PE 19:1_18:1

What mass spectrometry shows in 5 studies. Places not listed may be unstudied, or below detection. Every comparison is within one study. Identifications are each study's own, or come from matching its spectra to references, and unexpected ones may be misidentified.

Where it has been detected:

* bone (Homo sapiens): 1 study
* A375 cells (Homo sapiens): 1 study
* MIA PaCa-2 cells (Homo sapiens): 1 study
* RCC4 cells (Homo sapiens): 1 study
* liver (Mus musculus): 1 study
* brain (Mus musculus): 1 study